SPTBN4 – Spectrin beta, non-erythrocytic 4 in Sus scrofa

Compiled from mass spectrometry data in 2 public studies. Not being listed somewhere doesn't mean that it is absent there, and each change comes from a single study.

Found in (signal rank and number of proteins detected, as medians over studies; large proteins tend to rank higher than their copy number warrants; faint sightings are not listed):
- caudate nucleus  rank 860 of 5100 (1 study)
- cerebral cortex  rank 1500 of 4600 (1 study)
- pancreatic ductal organoids  rank 5700 of 8300 (1 study)